# Myomesin 3 (MYOM3), Bos taurus

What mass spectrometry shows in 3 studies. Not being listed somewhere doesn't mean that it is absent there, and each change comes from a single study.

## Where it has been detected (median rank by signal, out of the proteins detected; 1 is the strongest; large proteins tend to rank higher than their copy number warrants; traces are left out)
skeletal muscle — rank 120 of 940 (1 study)
longissimus thoracis muscle — rank 130 of 600 (1 study)
myoblasts — rank 3000 of 4800 (1 study)

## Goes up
conventional differentiation medium vs undifferentiated myoblasts in myoblast medium, in primary bovine myoblast lines derived from skeletal muscle and expanded in culture: 2.5-fold (n=2)